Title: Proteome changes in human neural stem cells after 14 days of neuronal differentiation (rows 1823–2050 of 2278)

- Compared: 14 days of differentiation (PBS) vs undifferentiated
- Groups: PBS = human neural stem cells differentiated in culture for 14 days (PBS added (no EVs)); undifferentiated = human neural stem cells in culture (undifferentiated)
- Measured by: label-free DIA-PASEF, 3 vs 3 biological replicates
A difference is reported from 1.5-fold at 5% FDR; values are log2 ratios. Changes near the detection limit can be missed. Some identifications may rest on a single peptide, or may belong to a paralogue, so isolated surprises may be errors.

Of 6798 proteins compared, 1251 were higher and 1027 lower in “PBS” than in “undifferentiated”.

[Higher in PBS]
{"symbol": "CTSA", "description": "Lysosomal protective protein", "log2 fold change": "+0.8"}
{"symbol": "BPGM", "description": "Bisphosphoglycerate mutase", "log2 fold change": "+0.8"}
{"symbol": "KRTCAP2", "description": "Dolichyl-diphosphooligosaccharide--protein glycosyltransferase subunit KCP2", "log2 fold change": "+0.8"}
{"symbol": "RND3", "description": "Rho-related GTP-binding protein RhoE", "log2 fold change": "+0.8"}
{"symbol": "PPP1R12C", "description": "Protein phosphatase 1 regulatory subunit 12C", "log2 fold change": "+0.8"}
{"symbol": "CAMK2G", "description": "Calcium/calmodulin-dependent protein kinase type II subunit gamma", "log2 fold change": "+0.8"}
{"symbol": "CCDC127", "description": "Coiled-coil domain-containing protein 127", "log2 fold change": "+0.8"}
{"symbol": "TLE3", "description": "Transducin-like enhancer protein 3", "log2 fold change": "+0.8"}
{"symbol": "MAN2B2", "description": "Epididymis-specific alpha-mannosidase", "log2 fold change": "+0.8"}
{"symbol": "ARSA", "description": "Arylsulfatase A", "log2 fold change": "+0.8"}
{"symbol": "NAV1", "description": "Neuron navigator 1", "log2 fold change": "+0.8"}
{"symbol": "TENM2", "description": "Teneurin-2", "log2 fold change": "+0.8"}
{"symbol": "TRAPPC9", "description": "Trafficking protein particle complex subunit 9", "log2 fold change": "+0.8"}
{"symbol": "PHKA2", "description": "Phosphorylase b kinase regulatory subunit alpha, liver isoform", "log2 fold change": "+0.8"}
{"symbol": "MACROD2", "description": "ADP-ribose glycohydrolase MACROD2", "log2 fold change": "+0.8"}
{"symbol": "CNP", "description": "2',3'-cyclic-nucleotide 3'-phosphodiesterase", "log2 fold change": "+0.8"}
{"symbol": "ZNF502", "description": "Zinc finger protein 502", "log2 fold change": "+0.8"}
{"symbol": "ATAD1", "description": "Outer mitochondrial transmembrane helix translocase", "log2 fold change": "+0.8"}
{"symbol": "WIPI2", "description": "WD repeat domain phosphoinositide-interacting protein 2", "log2 fold change": "+0.8"}
{"symbol": "PRDX2", "description": "Peroxiredoxin-2", "log2 fold change": "+0.8"}
{"symbol": "STX2", "description": "Syntaxin-2", "log2 fold change": "+0.8"}
{"symbol": "MTHFR", "description": "Methylenetetrahydrofolate reductase (NADPH)", "log2 fold change": "+0.8"}
{"symbol": "CBR4", "description": "3-oxoacyl-[acyl-carrier-protein] reductase", "log2 fold change": "+0.8"}
{"symbol": "FLYWCH2", "description": "FLYWCH family member 2", "log2 fold change": "+0.8"}
{"symbol": "DPF3", "description": "Zinc finger protein DPF3", "log2 fold change": "+0.8"}
{"symbol": "AP2A2", "description": "AP-2 complex subunit alpha-2", "log2 fold change": "+0.8"}
{"symbol": "RABEP1", "description": "Rab GTPase-binding effector protein 1", "log2 fold change": "+0.8"}
{"symbol": "PJA1", "description": "E3 ubiquitin-protein ligase Praja-1", "log2 fold change": "+0.8"}
{"symbol": "RAPGEF2", "description": "Rap guanine nucleotide exchange factor 2", "log2 fold change": "+0.8"}
{"symbol": "FRMD5", "description": "FERM domain-containing protein 5", "log2 fold change": "+0.8"}
{"symbol": "SNX4", "description": "Sorting nexin-4", "log2 fold change": "+0.8"}
{"symbol": "SCRN3", "description": "Secernin-3", "log2 fold change": "+0.8"}
{"symbol": "GTF2A2", "description": "Transcription initiation factor IIA subunit 2", "log2 fold change": "+0.8"}
{"symbol": "CHMP5", "description": "Charged multivesicular body protein 5", "log2 fold change": "+0.8"}
{"symbol": "DIPK1B", "description": "Divergent protein kinase domain 1B", "log2 fold change": "+0.8"}
{"symbol": "HDAC6", "description": "Protein deacetylase HDAC6", "log2 fold change": "+0.8"}
{"symbol": "GIT1", "description": "ARF GTPase-activating protein GIT1", "log2 fold change": "+0.8"}
{"symbol": "ASAP1", "description": "Arf-GAP with SH3 domain, ANK repeat and PH domain-containing protein 1", "log2 fold change": "+0.8"}
{"symbol": "ARRB1", "description": "Beta-arrestin-1", "log2 fold change": "+0.8"}
{"symbol": "ARL6IP5", "description": "PRA1 family protein 3", "log2 fold change": "+0.8"}
{"symbol": "IMPA1", "description": "Inositol monophosphatase 1", "log2 fold change": "+0.8"}
{"symbol": "CHN1", "description": "N-chimaerin", "log2 fold change": "+0.7"}
{"symbol": "AKAP9", "description": "A-kinase anchor protein 9", "log2 fold change": "+0.7"}
{"symbol": "ACAD8", "description": "Isobutyryl-CoA dehydrogenase, mitochondrial", "log2 fold change": "+0.7"}
{"symbol": "SDR39U1", "description": "Epimerase family protein SDR39U1", "log2 fold change": "+0.7"}
{"symbol": "ATP6V1H", "description": "V-type proton ATPase subunit H", "log2 fold change": "+0.7"}
{"symbol": "DMD", "description": "Dystrophin", "log2 fold change": "+0.7"}
{"symbol": "ARHGAP21", "description": "Rho GTPase-activating protein 21", "log2 fold change": "+0.7"}
{"symbol": "NADSYN1", "description": "Glutamine-dependent NAD(+) synthetase", "log2 fold change": "+0.7"}
{"symbol": "TSC1", "description": "Hamartin", "log2 fold change": "+0.7"}
{"symbol": "MAP1A", "description": "Microtubule-associated protein 1A", "log2 fold change": "+0.7"}
{"symbol": "MRTFA", "description": "Myocardin-related transcription factor A", "log2 fold change": "+0.7"}
{"symbol": "GSTM3", "description": "Glutathione S-transferase Mu 3", "log2 fold change": "+0.7"}
{"symbol": "EXOC6B", "description": "Exocyst complex component 6B", "log2 fold change": "+0.7"}
{"symbol": "TBPL1", "description": "TATA box-binding protein-like 1", "log2 fold change": "+0.7"}
{"symbol": "PBLD", "description": "Phenazine biosynthesis-like domain-containing protein", "log2 fold change": "+0.7"}
{"symbol": "TUBB4A", "description": "Tubulin beta-4A chain", "log2 fold change": "+0.7"}
{"symbol": "GGPS1", "description": "Geranylgeranyl pyrophosphate synthase", "log2 fold change": "+0.7"}
{"symbol": "DGUOK", "description": "Deoxyguanosine kinase, mitochondrial", "log2 fold change": "+0.7"}
{"symbol": "CDK5", "description": "Cyclin-dependent kinase 5", "log2 fold change": "+0.7"}
{"symbol": "SLC25A11", "description": "Mitochondrial 2-oxoglutarate/malate carrier protein", "log2 fold change": "+0.7"}
{"symbol": "ZFHX4", "description": "Zinc finger homeobox protein 4", "log2 fold change": "+0.7"}
{"symbol": "FSCN1", "description": "Fascin", "log2 fold change": "+0.7"}
{"symbol": "AP2S1", "description": "AP-2 complex subunit sigma", "log2 fold change": "+0.7"}
{"symbol": "MCCC1", "description": "Methylcrotonoyl-CoA carboxylase subunit alpha, mitochondrial", "log2 fold change": "+0.7"}
{"symbol": "GRAMD1A", "description": "Protein Aster-A", "log2 fold change": "+0.7"}
{"symbol": "LDB1", "description": "LIM domain-binding protein 1", "log2 fold change": "+0.7"}
{"symbol": "SMARCAL1", "description": "SWI/SNF-related matrix-associated actin-dependent regulator of chromatin subfamily A-like protein 1", "log2 fold change": "+0.7"}
{"symbol": "PCCB", "description": "Propionyl-CoA carboxylase beta chain, mitochondrial", "log2 fold change": "+0.7"}
{"symbol": "TERF2IP", "description": "Telomeric repeat-binding factor 2-interacting protein 1", "log2 fold change": "+0.7"}
{"symbol": "MTMR1", "description": "Phosphatidylinositol-3-phosphate phosphatase MTMR1", "log2 fold change": "+0.7"}
{"symbol": "DNASE2", "description": "Deoxyribonuclease-2-alpha", "log2 fold change": "+0.7"}
{"symbol": "VAC14", "description": "Protein VAC14 homolog", "log2 fold change": "+0.7"}
{"symbol": "NF1", "description": "Neurofibromin", "log2 fold change": "+0.7"}
{"symbol": "GATD3", "description": "Glutamine amidotransferase-like class 1 domain-containing protein 3, mitochondrial", "log2 fold change": "+0.7"}
{"symbol": "MAGI1", "description": "Membrane-associated guanylate kinase, WW and PDZ domain-containing protein 1", "log2 fold change": "+0.7"}
{"symbol": "ANOS1", "description": "Anosmin-1", "log2 fold change": "+0.7"}
{"symbol": "UBR3", "description": "E3 ubiquitin-protein ligase UBR3", "log2 fold change": "+0.7"}
{"symbol": "SLC22A17", "description": "Solute carrier family 22 member 17", "log2 fold change": "+0.7"}
{"symbol": "RAB23", "description": "Ras-related protein Rab-23", "log2 fold change": "+0.7"}
{"symbol": "SULF2", "description": "Extracellular sulfatase Sulf-2", "log2 fold change": "+0.7"}
{"symbol": "DYNC1H1", "description": "Cytoplasmic dynein 1 heavy chain 1", "log2 fold change": "+0.7"}
{"symbol": "RAC1", "description": "Ras-related C3 botulinum toxin substrate 1", "log2 fold change": "+0.7"}
{"symbol": "CDH7", "description": "Cadherin-7", "log2 fold change": "+0.7"}
{"symbol": "CAPZA2", "description": "F-actin-capping protein subunit alpha-2", "log2 fold change": "+0.7"}
{"symbol": "UCHL1", "description": "Ubiquitin carboxyl-terminal hydrolase isozyme L1", "log2 fold change": "+0.7"}
{"symbol": "TTC33", "description": "Tetratricopeptide repeat protein 33", "log2 fold change": "+0.7"}
{"symbol": "SLC25A29", "description": "Mitochondrial basic amino acids transporter", "log2 fold change": "+0.7"}
{"symbol": "TOLLIP", "description": "Toll-interacting protein", "log2 fold change": "+0.7"}
{"symbol": "DLG5", "description": "Disks large homolog 5", "log2 fold change": "+0.7"}
{"symbol": "ASAH1", "description": "Acid ceramidase", "log2 fold change": "+0.7"}
{"symbol": "IFT140", "description": "Intraflagellar transport protein 140 homolog", "log2 fold change": "+0.7"}
{"symbol": "GGT7", "description": "Glutathione hydrolase 7", "log2 fold change": "+0.7"}
{"symbol": "TMEM177", "description": "Transmembrane protein 177", "log2 fold change": "+0.7"}
{"symbol": "PSPC1", "description": "Paraspeckle component 1", "log2 fold change": "+0.7"}
{"symbol": "HDHD2", "description": "Haloacid dehalogenase-like hydrolase domain-containing protein 2", "log2 fold change": "+0.7"}
{"symbol": "ANK3", "description": "Ankyrin-3", "log2 fold change": "+0.7"}
{"symbol": "SNX11", "description": "Sorting nexin-11", "log2 fold change": "+0.7"}
{"symbol": "TGFBRAP1", "description": "Transforming growth factor-beta receptor-associated protein 1", "log2 fold change": "+0.7"}
{"symbol": "HS1BP3", "description": "HCLS1-binding protein 3", "log2 fold change": "+0.7"}
{"symbol": "RNF7", "description": "RING-box protein 2", "log2 fold change": "+0.7"}
{"symbol": "ANKFY1", "description": "Rabankyrin-5", "log2 fold change": "+0.7"}
{"symbol": "PEX16", "description": "Peroxisomal membrane protein PEX16", "log2 fold change": "+0.7"}
{"symbol": "APBA2", "description": "Amyloid-beta A4 precursor protein-binding family A member 2", "log2 fold change": "+0.7"}
{"symbol": "HDHD3", "description": "Haloacid dehalogenase-like hydrolase domain-containing protein 3", "log2 fold change": "+0.7"}
{"symbol": "HGS", "description": "Hepatocyte growth factor-regulated tyrosine kinase substrate", "log2 fold change": "+0.7"}
{"symbol": "YWHAB", "description": "14-3-3 protein beta/alpha", "log2 fold change": "+0.7"}
{"symbol": "SARM1", "description": "NAD(+) hydrolase SARM1", "log2 fold change": "+0.7"}
{"symbol": "ATP5MK", "description": "ATP synthase F(0) complex subunit k, mitochondrial", "log2 fold change": "+0.7"}
{"symbol": "FHL1", "description": "Four and a half LIM domains protein 1", "log2 fold change": "+0.7"}
{"symbol": "LYSMD1", "description": "LysM and putative peptidoglycan-binding domain-containing protein 1", "log2 fold change": "+0.7"}
{"symbol": "CCNYL1", "description": "Cyclin-Y-like protein 1", "log2 fold change": "+0.7"}
{"symbol": "BEND5", "description": "BEN domain-containing protein 5", "log2 fold change": "+0.7"}
{"symbol": "NAPA", "description": "Alpha-soluble NSF attachment protein", "log2 fold change": "+0.7"}

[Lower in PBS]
{"symbol": "INF2", "protein name": "Inverted formin-2", "log2 fold change": -0.7}
{"symbol": "SELENON", "protein name": "Selenoprotein N", "log2 fold change": -0.7}
{"symbol": "POGLUT2", "protein name": "Protein O-glucosyltransferase 2", "log2 fold change": -0.7}
{"symbol": "CLUH", "protein name": "Clustered mitochondria protein homolog", "log2 fold change": -0.7}
{"symbol": "PEG10", "protein name": "Retrotransposon-derived protein PEG10", "log2 fold change": -0.7}
{"symbol": "MGAT1", "protein name": "Alpha-1,3-mannosyl-glycoprotein 2-beta-N-acetylglucosaminyltransferase", "log2 fold change": -0.7}
{"symbol": "SEPTIN9", "protein name": "Septin-9", "log2 fold change": -0.7}
{"symbol": "POFUT1", "protein name": "GDP-fucose protein O-fucosyltransferase 1", "log2 fold change": -0.7}
{"symbol": "MAPK14", "protein name": "Mitogen-activated protein kinase 14", "log2 fold change": -0.7}
{"symbol": "DDRGK1", "protein name": "DDRGK domain-containing protein 1", "log2 fold change": -0.7}
{"symbol": "NUDT15", "protein name": "Nucleotide triphosphate diphosphatase NUDT15", "log2 fold change": -0.7}
{"symbol": "G3BP1", "protein name": "Ras GTPase-activating protein-binding protein 1", "log2 fold change": -0.7}
{"symbol": "HSPA5", "protein name": "Endoplasmic reticulum chaperone BiP", "log2 fold change": -0.7}
{"symbol": "BCAT2", "protein name": "Branched-chain-amino-acid aminotransferase, mitochondrial", "log2 fold change": -0.7}
{"symbol": "ADAM17", "protein name": "Disintegrin and metalloproteinase domain-containing protein 17", "log2 fold change": -0.7}
{"symbol": "WDR75", "protein name": "WD repeat-containing protein 75", "log2 fold change": -0.7}
{"symbol": "SNRPC", "protein name": "U1 small nuclear ribonucleoprotein C", "log2 fold change": -0.7}
{"symbol": "SC5D", "protein name": "Lathosterol oxidase", "log2 fold change": -0.7}
{"symbol": "RPL5", "protein name": "Large ribosomal subunit protein uL18", "log2 fold change": -0.7}
{"symbol": "POLR2L", "protein name": "DNA-directed RNA polymerases I, II, and III subunit RPABC5", "log2 fold change": -0.7}
{"symbol": "SEC11A", "protein name": "Signal peptidase complex catalytic subunit SEC11A", "log2 fold change": -0.7}
{"symbol": "QKI", "protein name": "KH domain-containing RNA-binding protein QKI", "log2 fold change": -0.7}
{"symbol": "SS18", "protein name": "Protein SSXT", "log2 fold change": -0.7}
{"symbol": "SET", "protein name": "Protein SET", "log2 fold change": -0.7}
{"symbol": "NEDD1", "protein name": "Protein NEDD1", "log2 fold change": -0.7}
{"symbol": "ELAC2", "protein name": "Zinc phosphodiesterase ELAC protein 2", "log2 fold change": -0.7}
{"symbol": "BUB1B", "protein name": "Mitotic checkpoint serine/threonine-protein kinase BUB1 beta", "log2 fold change": -0.7}
{"symbol": "NME6", "protein name": "Nucleoside diphosphate kinase 6", "log2 fold change": -0.7}
{"symbol": "CLPTM1L", "protein name": "Lipid scramblase CLPTM1L", "log2 fold change": -0.7}
{"symbol": "PREX1", "protein name": "Phosphatidylinositol 3,4,5-trisphosphate-dependent Rac exchanger 1 protein", "log2 fold change": -0.7}
{"symbol": "SARAF", "protein name": "Store-operated calcium entry-associated regulatory factor", "log2 fold change": -0.7}
{"symbol": "CBX3", "protein name": "Chromobox protein homolog 3", "log2 fold change": -0.7}
{"symbol": "MRPS28", "protein name": "Small ribosomal subunit protein bS1m", "log2 fold change": -0.7}
{"symbol": "TTK", "protein name": "Dual specificity protein kinase TTK", "log2 fold change": -0.7}
{"symbol": "RBM19", "protein name": "Probable RNA-binding protein 19", "log2 fold change": -0.7}
{"symbol": "BCCIP", "protein name": "BRCA2 and CDKN1A-interacting protein", "log2 fold change": -0.7}
{"symbol": "RPS18", "protein name": "Small ribosomal subunit protein uS13", "log2 fold change": -0.7}
{"symbol": "MED21", "protein name": "Mediator of RNA polymerase II transcription subunit 21", "log2 fold change": -0.7}
{"symbol": "POLA1", "protein name": "DNA polymerase alpha catalytic subunit", "log2 fold change": -0.7}
{"symbol": "NOP14", "protein name": "Nucleolar protein 14", "log2 fold change": -0.7}
{"symbol": "CNOT6", "protein name": "CCR4-NOT transcription complex subunit 6", "log2 fold change": -0.7}
{"symbol": "HM13", "protein name": "Signal peptide peptidase", "log2 fold change": -0.7}
{"symbol": "EMC4", "protein name": "ER membrane protein complex subunit 4", "log2 fold change": -0.7}
{"symbol": "RPP30", "protein name": "Ribonuclease P protein subunit p30", "log2 fold change": -0.7}
{"symbol": "MRPS16", "protein name": "Small ribosomal subunit protein bS16m", "log2 fold change": -0.7}
{"symbol": "MIEF1", "protein name": "Mitochondrial ribosome and complex I assembly factor AltMIEF1", "log2 fold change": -0.6}
{"symbol": "PLEKHG2", "protein name": "Pleckstrin homology domain-containing family G member 2", "log2 fold change": -0.6}
{"symbol": "ASF1A", "protein name": "Histone chaperone ASF1A", "log2 fold change": -0.6}
{"symbol": "ANXA11", "protein name": "Annexin A11", "log2 fold change": -0.6}
{"symbol": "SSR1", "protein name": "Translocon-associated protein subunit alpha", "log2 fold change": -0.6}
{"symbol": "NPM1", "protein name": "Nucleophosmin", "log2 fold change": -0.6}
{"symbol": "SLC35A4", "protein name": "SLC35A4 upstream open reading frame protein", "log2 fold change": -0.6}
{"symbol": "LIMD2", "protein name": "LIM domain-containing protein 2", "log2 fold change": -0.6}
{"symbol": "BARGIN/SH3BP1", "protein name": "Bargin", "log2 fold change": -0.6}
{"symbol": "BAG2", "protein name": "BAG family molecular chaperone regulator 2", "log2 fold change": -0.6}
{"symbol": "ADSS2", "protein name": "Adenylosuccinate synthetase isozyme 2", "log2 fold change": -0.6}
{"symbol": "TMA16", "protein name": "Translation machinery-associated protein 16", "log2 fold change": -0.6}
{"symbol": "CPOX", "protein name": "Oxygen-dependent coproporphyrinogen-III oxidase, mitochondrial", "log2 fold change": -0.6}
{"symbol": "WDR3", "protein name": "WD repeat-containing protein 3", "log2 fold change": -0.6}
{"symbol": "MRPS17", "protein name": "Small ribosomal subunit protein uS17m", "log2 fold change": -0.6}
{"symbol": "ZFAND5", "protein name": "AN1-type zinc finger protein 5", "log2 fold change": -0.6}
{"symbol": "YARS1", "protein name": "Tyrosine--tRNA ligase, cytoplasmic", "log2 fold change": -0.6}
{"symbol": "RPL8", "protein name": "Large ribosomal subunit protein uL2", "log2 fold change": -0.6}
{"symbol": "NUBP2", "protein name": "Cytosolic Fe-S cluster assembly factor NUBP2", "log2 fold change": -0.6}
{"symbol": "EMC1", "protein name": "ER membrane protein complex subunit 1", "log2 fold change": -0.6}
{"symbol": "GTF2E2", "protein name": "Transcription initiation factor IIE subunit beta", "log2 fold change": -0.6}
{"symbol": "HSD11B2", "protein name": "11-beta-hydroxysteroid dehydrogenase type 2", "log2 fold change": -0.6}
{"symbol": "CPNE3", "protein name": "Copine-3", "log2 fold change": -0.6}
{"symbol": "SYAP1", "protein name": "Synapse-associated protein 1", "log2 fold change": -0.6}
{"symbol": "GATC", "protein name": "Glutamyl-tRNA(Gln) amidotransferase subunit C, mitochondrial", "log2 fold change": -0.6}
{"symbol": "GRB10", "protein name": "Growth factor receptor-bound protein 10", "log2 fold change": -0.6}
{"symbol": "RRM2B", "protein name": "Ribonucleoside-diphosphate reductase subunit M2 B", "log2 fold change": -0.6}
{"symbol": "TMEM97", "protein name": "Sigma intracellular receptor 2", "log2 fold change": -0.6}
{"symbol": "COL5A1", "protein name": "Collagen alpha-1(V) chain", "log2 fold change": -0.6}
{"symbol": "RPS24", "protein name": "Small ribosomal subunit protein eS24", "log2 fold change": -0.6}
{"symbol": "H2AZ1/H2AZ2", "protein name": "Histone H2A.Z", "log2 fold change": -0.6}
{"symbol": "REXO4", "protein name": "RNA exonuclease 4", "log2 fold change": -0.6}
{"symbol": "SPPL2A", "protein name": "Signal peptide peptidase-like 2A", "log2 fold change": -0.6}
{"symbol": "TRIM25", "protein name": "E3 ubiquitin/ISG15 ligase TRIM25", "log2 fold change": -0.6}
{"symbol": "JPT2", "protein name": "Jupiter microtubule associated homolog 2", "log2 fold change": -0.6}
{"symbol": "KLHL7", "protein name": "Kelch-like protein 7", "log2 fold change": -0.6}
{"symbol": "COL6A3", "protein name": "Collagen alpha-3(VI) chain", "log2 fold change": -0.6}
{"symbol": "HDAC1", "protein name": "Histone deacetylase 1", "log2 fold change": -0.6}
{"symbol": "NSUN5", "protein name": "28S rRNA (cytosine-C(5))-methyltransferase", "log2 fold change": -0.6}
{"symbol": "ERLIN1", "protein name": "Erlin-1", "log2 fold change": -0.6}
{"symbol": "ZNF516", "protein name": "Zinc finger protein 516", "log2 fold change": -0.6}
{"symbol": "VAT1L", "protein name": "Synaptic vesicle membrane protein VAT-1 homolog-like", "log2 fold change": -0.6}
{"symbol": "OGFOD3", "protein name": "2-oxoglutarate and iron-dependent oxygenase domain-containing protein 3", "log2 fold change": -0.6}
{"symbol": "TSEN34", "protein name": "tRNA-splicing endonuclease subunit Sen34", "log2 fold change": -0.6}
{"symbol": "EDF1", "protein name": "Endothelial differentiation-related factor 1", "log2 fold change": -0.6}
{"symbol": "LSG1", "protein name": "Large subunit GTPase 1 homolog", "log2 fold change": -0.6}
{"symbol": "PLK1", "protein name": "Serine/threonine-protein kinase PLK1", "log2 fold change": -0.6}
{"symbol": "MYLK", "protein name": "Myosin light chain kinase, smooth muscle", "log2 fold change": -0.6}
{"symbol": "MAGED2", "protein name": "Melanoma-associated antigen D2", "log2 fold change": -0.6}
{"symbol": "MRPL19", "protein name": "Large ribosomal subunit protein bL19m", "log2 fold change": -0.6}
{"symbol": "MRPL37", "protein name": "Large ribosomal subunit protein mL37", "log2 fold change": -0.6}
{"symbol": "RPL37A", "protein name": "Large ribosomal subunit protein eL43", "log2 fold change": -0.6}
{"symbol": "LSS", "protein name": "Lanosterol synthase", "log2 fold change": -0.6}
{"symbol": "CAMK2D", "protein name": "Calcium/calmodulin-dependent protein kinase type II subunit delta", "log2 fold change": -0.6}
{"symbol": "RPA3", "protein name": "Replication protein A 14 kDa subunit", "log2 fold change": -0.6}
{"symbol": "AAAS", "protein name": "Aladin", "log2 fold change": -0.6}
{"symbol": "ZNF185", "protein name": "Zinc finger protein 185", "log2 fold change": -0.6}
{"symbol": "HNRNPF", "protein name": "Heterogeneous nuclear ribonucleoprotein F", "log2 fold change": -0.6}
{"symbol": "TTI2", "protein name": "TELO2-interacting protein 2", "log2 fold change": -0.6}
{"symbol": "SURF2", "protein name": "Surfeit locus protein 2", "log2 fold change": -0.6}
{"symbol": "DNMT1", "protein name": "DNA (cytosine-5)-methyltransferase 1", "log2 fold change": -0.6}
{"symbol": "DEK", "protein name": "Protein DEK", "log2 fold change": -0.6}
{"symbol": "EXOSC2", "protein name": "Exosome complex component RRP4", "log2 fold change": -0.6}
{"symbol": "PLIN3", "protein name": "Perilipin-3", "log2 fold change": -0.6}
{"symbol": "PPIG", "protein name": "Peptidyl-prolyl cis-trans isomerase G", "log2 fold change": -0.6}
{"symbol": "HSBP1", "protein name": "Heat shock factor-binding protein 1", "log2 fold change": -0.6}
{"symbol": "HYPK", "protein name": "Huntingtin-interacting protein K", "log2 fold change": -0.6}
{"symbol": "MMAB", "protein name": "Corrinoid adenosyltransferase MMAB", "log2 fold change": -0.6}
{"symbol": "MRPS7", "protein name": "Small ribosomal subunit protein uS7m", "log2 fold change": -0.6}